Title: Cavia porcellus Uncharacterized protein (QDPR) [H0VC50]

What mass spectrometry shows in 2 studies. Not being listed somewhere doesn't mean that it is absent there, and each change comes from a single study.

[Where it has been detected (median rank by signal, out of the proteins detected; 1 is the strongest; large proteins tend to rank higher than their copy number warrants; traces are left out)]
sclera [#1400 of 6100 (1 study)]
retina [#1500 of 6600 (1 study)]
choroid [#1700 of 6700 (1 study)]

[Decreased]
left ventricle free wall of guinea pig hearts | aortic constriction plus isoproterenol heart failure vs sham control | 1.3x (n=4)